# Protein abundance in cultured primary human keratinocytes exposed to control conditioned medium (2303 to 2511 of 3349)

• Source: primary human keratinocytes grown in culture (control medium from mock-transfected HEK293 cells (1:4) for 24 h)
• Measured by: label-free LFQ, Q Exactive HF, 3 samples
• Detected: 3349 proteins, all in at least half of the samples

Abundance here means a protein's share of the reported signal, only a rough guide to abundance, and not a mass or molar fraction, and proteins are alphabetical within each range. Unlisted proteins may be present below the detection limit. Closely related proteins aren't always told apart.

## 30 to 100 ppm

| Gene name | Protein |
| --- | --- |
| ACOX1 | Peroxisomal acyl-coenzyme A oxidase 1 |
| ACP2 | Lysosomal acid phosphatase |
| ACSL1 | Long-chain-fatty-acid--CoA ligase 1 |
| ADISSP | Adipose-secreted signaling protein |
| AFDN | Afadin |
| AGL | Glycogen debranching enzyme |
| ALDH1L2 | Mitochondrial 10-formyltetrahydrofolate dehydrogenase |
| ANKLE2 | Ankyrin repeat and LEM domain-containing protein 2 |
| ANO6 | Anoctamin-6 |
| AP1G2 | AP-1 complex subunit gamma-like 2 |
| APIP | Methylthioribulose-1-phosphate dehydratase |
| APOOL | MICOS complex subunit MIC27 |
| APPL1 | DCC-interacting protein 13-alpha |
| AREG | Amphiregulin |
| ARFGAP3 | ADP-ribosylation factor GTPase-activating protein 3 |
| ARHGEF2 | Rho guanine nucleotide exchange factor 2 |
| ARMC1 | Armadillo repeat-containing protein 1 |
| ASCC3 | Activating signal cointegrator 1 complex subunit 3 |
| ASL | Argininosuccinate lyase |
| ASS1 | Argininosuccinate synthase |
| ATG5 | Autophagy protein 5 |
| BAIAP2L1 | BAR/IMD domain-containing adapter protein 2-like 1 |
| BCAR1 | Breast cancer anti-estrogen resistance protein 1 |
| BCS1L | Mitochondrial chaperone BCS1 |
| BRD2 | Bromodomain-containing protein 2 |
| CAD | Multifunctional protein CAD |
| CBX1 | Chromobox protein homolog 1 |
| CCAR1 | Cell division cycle and apoptosis regulator protein 1 |
| CCDC25 | Coiled-coil domain-containing protein 25 |
| CCDC93 | Coiled-coil domain-containing protein 93 |
| CDC27 | Cell division cycle protein 27 homolog |
| CDC42BPB | Serine/threonine-protein kinase MRCK beta |
| CFAP20 | Cilia- and flagella-associated protein 20 |
| CFL2 | Cofilin-2 |
| CLPB | Mitochondrial disaggregase |
| CLPX | ATP-dependent clpX-like chaperone, mitochondrial |
| CLUH | Clustered mitochondria protein homolog |
| CNP | 2',3'-cyclic-nucleotide 3'-phosphodiesterase |
| CPSF7 | Cleavage and polyadenylation specificity factor subunit 7 |
| CSK | Tyrosine-protein kinase CSK |
| CSNK1D/CSNK1E | Casein kinase I isoform delta |
| CSNK2A2 | Casein kinase II subunit alpha' |
| CSTF3 | Cleavage stimulation factor subunit 3 |
| CTPS2 | CTP synthase 2 |
| CUL3 | Cullin-3 |
| CUL4B | Cullin-4B |
| CYP51A1 | Lanosterol 14-alpha demethylase |
| DAD1 | Dolichyl-diphosphooligosaccharide--protein glycosyltransferase subunit DAD1 |
| DCD | Dermcidin |
| DCUN1D1 | DCN1-like protein 1 |
| DDX21 | Nucleolar RNA helicase 2 |
| DHRS7B | Dehydrogenase/reductase SDR family member 7B |
| DKC1 | H/ACA ribonucleoprotein complex subunit DKC1 |
| DLG1 | Disks large homolog 1 |
| DNAJC19 | Mitochondrial import inner membrane translocase subunit TIM14 |
| EIF1AD | Probable RNA-binding protein EIF1AD |
| ENAH | Protein enabled homolog |
| EPN1 | Epsin-1 |
| EPS8L2 | Epidermal growth factor receptor kinase substrate 8-like protein 2 |
| ERAP2 | Endoplasmic reticulum aminopeptidase 2 |
| ERLEC1 | Endoplasmic reticulum lectin 1 |
| EXOC1 | Exocyst complex component 1 |
| EXOC2 | Exocyst complex component 2 |
| EXOC3 | Exocyst complex component 3 |
| EXOC8 | Exocyst complex component 8 |
| EXOSC4 | Exosome complex component RRP41 |
| EXOSC8 | Exosome complex component RRP43 |
| FAM120A | Constitutive coactivator of PPAR-gamma-like protein 1 |
| FAM136A | Protein FAM136A |
| FLRT3 | Leucine-rich repeat transmembrane protein FLRT3 |
| FOXK1 | Forkhead box protein K1 |
| GALNT7 | N-acetylgalactosaminyltransferase 7 |
| GBA1 | Lysosomal acid glucosylceramidase |
| GCSH | Glycine cleavage system H protein, mitochondrial |
| GFM2 | Ribosome-releasing factor 2, mitochondrial |
| GMPPA | Mannose-1-phosphate guanylyltransferase regulatory subunit alpha |
| GNB4 | Guanine nucleotide-binding protein subunit beta-4 |
| GOSR1 | Golgi SNAP receptor complex member 1 |
| GOSR2 | Golgi SNAP receptor complex member 2 |
| GPX8 | Probable glutathione peroxidase 8 |
| GSTM3 | Glutathione S-transferase Mu 3 |
| GSTZ1 | Maleylacetoacetate isomerase |
| HBS1L | HBS1-like protein |
| HDHD5 | Haloacid dehalogenase-like hydrolase domain-containing 5 |
| HNRNPLL | Heterogeneous nuclear ribonucleoprotein L-like |
| HS1BP3 | HCLS1-binding protein 3 |
| IRF2BP2 | Interferon regulatory factor 2-binding protein 2 |
| ITGB5 | Integrin beta-5 |
| KIFBP | KIF-binding protein |
| KLK5 | Kallikrein-5 |
| KPNA1 | Importin subunit alpha-5 |
| KYAT3 | Kynurenine--oxoglutarate transaminase 3 |
| LACTB2 | Endoribonuclease LACTB2 |
| LNPK | Endoplasmic reticulum junction formation protein lunapark |
| LPCAT1 | Lysophosphatidylcholine acyltransferase 1 |
| LUC7L3 | Luc7-like protein 3 |
| MAIP1 | m-AAA protease-interacting protein 1, mitochondrial |
| MAP2K3 | Dual specificity mitogen-activated protein kinase kinase 3 |
| MARK2 | Serine/threonine-protein kinase MARK2 |
| MCM5 | DNA replication licensing factor MCM5 |
| MECR | Enoyl-[acyl-carrier-protein] reductase, mitochondrial |
| METTL26 | Methyltransferase-like 26 |
| MFAP1 | Microfibrillar-associated protein 1 |
| MFN2 | Mitofusin-2 |
| MICAL2 | [F-actin]-monooxygenase MICAL2 |
| MIPEP | Mitochondrial intermediate peptidase |
| MMP1 | Interstitial collagenase |
| MRPL41 | Large ribosomal subunit protein mL41 |
| MRPL58 | Large ribosomal subunit protein mL62 |
| MRPS12 | Small ribosomal subunit protein uS12m |
| MRPS22 | Small ribosomal subunit protein mS22 |
| MRPS31 | Small ribosomal subunit protein mS31 |
| MRPS35 | Small ribosomal subunit protein mS35 |
| MTA2 | Metastasis-associated protein MTA2 |
| MTIF2 | Translation initiation factor IF-2, mitochondrial |
| MTREX | Exosome RNA helicase MTR4 |
| MYO1D | Unconventional myosin-Id |
| MYO1E | Unconventional myosin-Ie |
| NAGA | Alpha-N-acetylgalactosaminidase |
| NAV1 | Neuron navigator 1 |
| NDUFB3 | NADH dehydrogenase [ubiquinone] 1 beta subcomplex subunit 3 |
| NOP10 | H/ACA ribonucleoprotein complex subunit 3 |
| NSF | Vesicle-fusing ATPase |
| NTMT1 | N-terminal Xaa-Pro-Lys N-methyltransferase 1 |
| NUP50 | Nuclear pore complex protein Nup50 |
| OSBPL10 | Oxysterol-binding protein-related protein 10 |
| OSBPL3 | Oxysterol-binding protein-related protein 3 |
| OTUD6B | Deubiquitinase OTUD6B |
| PARP4 | Protein mono-ADP-ribosyltransferase PARP4 |
| PCYT2 | Ethanolamine-phosphate cytidylyltransferase |
| PDP1 | [Pyruvate dehydrogenase [acetyl-transferring]]-phosphatase 1, mitochondrial |
| PDS5A | Sister chromatid cohesion protein PDS5 homolog A |
| PMVK | Phosphomevalonate kinase |
| PPIH | Peptidyl-prolyl cis-trans isomerase H |
| PPOX | Protoporphyrinogen oxidase |
| PPP1R8 | Nuclear inhibitor of protein phosphatase 1 |
| PRAF2 | PRA1 family protein 2 |
| PRCP | Lysosomal Pro-X carboxypeptidase |
| PREB | Guanine nucleotide-exchange factor SEC12 |
| PRPF31 | U4/U6 small nuclear ribonucleoprotein Prp31 |
| PRPF38A | Pre-mRNA-splicing factor 38A |
| PSME4 | Proteasome activator complex subunit 4 |
| PSMG2 | Proteasome assembly chaperone 2 |
| PTK7 | Inactive tyrosine-protein kinase 7 |
| PTPRF | Receptor-type tyrosine-protein phosphatase F |
| PTRHD1 | Putative peptidyl-tRNA hydrolase PTRHD1 |
| PURA | Transcriptional activator protein Pur-alpha |
| PVR | Poliovirus receptor |
| PWP1 | Periodic tryptophan protein 1 homolog |
| RAB11FIP5 | Rab11 family-interacting protein 5 |
| RAB8B | Ras-related protein Rab-8B |
| RABGGTA | Geranylgeranyl transferase type-2 subunit alpha |
| RAP1A | Ras-related protein Rap-1A |
| RBM12 | RNA-binding protein 12 |
| RDH13 | Retinol dehydrogenase 13 |
| RNF126 | E3 ubiquitin-protein ligase RNF126 |
| RP2 | Protein XRP2 |
| RPA1 | Replication protein A 70 kDa DNA-binding subunit |
| RPAP3 | RNA polymerase II-associated protein 3 |
| RPP30 | Ribonuclease P protein subunit p30 |
| RPRD1A | Regulation of nuclear pre-mRNA domain-containing protein 1A |
| RRM1 | Ribonucleoside-diphosphate reductase large subunit |
| RUFY1 | RUN and FYVE domain-containing protein 1 |
| S100A4 | Protein S100-A4 |
| SAR1B | Small COPII coat GTPase SAR1B |
| SCARB1 | Scavenger receptor class B member 1 |
| SCYL1 | N-terminal kinase-like protein |
| SDE2 | Splicing regulator SDE2 |
| SDHAF2 | Succinate dehydrogenase assembly factor 2, mitochondrial |
| SEC24D | Protein transport protein Sec24D |
| SERPINE2 | Glia-derived nexin |
| SETD3 | Actin-histidine N-methyltransferase |
| SH3PXD2A | SH3 and PX domain-containing protein 2A |
| SLC25A12 | Electrogenic aspartate/glutamate antiporter SLC25A12, mitochondrial |
| SLC27A4 | Long-chain fatty acid transport protein 4 |
| SLMAP | Sarcolemmal membrane-associated protein |
| SMARCC2 | SWI/SNF complex subunit SMARCC2 |
| SMNDC1 | Survival of motor neuron-related-splicing factor 30 |
| SMPD4 | Sphingomyelin phosphodiesterase 4 |
| SMYD5 | Protein-lysine N-trimethyltransferase SMYD5 |
| SNX18 | Sorting nexin-18 |
| SPR | Sepiapterin reductase |
| SPRYD7 | SPRY domain-containing protein 7 |
| SRA1 | Steroid receptor RNA activator 1 |
| STK38 | Serine/threonine-protein kinase 38 |
| STUB1 | E3 ubiquitin-protein ligase CHIP |
| TAGLN | Transgelin |
| TAMM41 | Phosphatidate cytidylyltransferase, mitochondrial |
| TCOF1 | Treacle protein |
| TEX10 | Testis-expressed protein 10 |
| THUMPD1 | THUMP domain-containing protein 1 |
| TMEM30A | Cell cycle control protein 50A |
| TMEM87A | Transmembrane protein 87A |
| TNPO2 | Transportin-2 |
| TOM1L2 | TOM1-like protein 2 |
| TPR | Nucleoprotein TPR |
| TRADD | Tumor necrosis factor receptor type 1-associated DEATH domain protein |
| TRIM16/TRIM16L | Tripartite motif-containing protein 16 |
| TSC22D1 | TSC22 domain family protein 1 |
| UBXN4 | UBX domain-containing protein 4 |
| UFC1 | Ubiquitin-fold modifier-conjugating enzyme 1 |
| VKORC1L1 | Vitamin K epoxide reductase complex subunit 1-like protein 1 |
| VWA8 | von Willebrand factor A domain-containing protein 8 |
| WASHC2C | WASH complex subunit 2C |
| WBP11 | WW domain-binding protein 11 |
| WDR12 | Ribosome biogenesis protein WDR12 |
| WDR44 | WD repeat-containing protein 44 |
| XRN2 | 5'-3' exoribonuclease 2 |
| YIPF6 | Protein YIPF6 |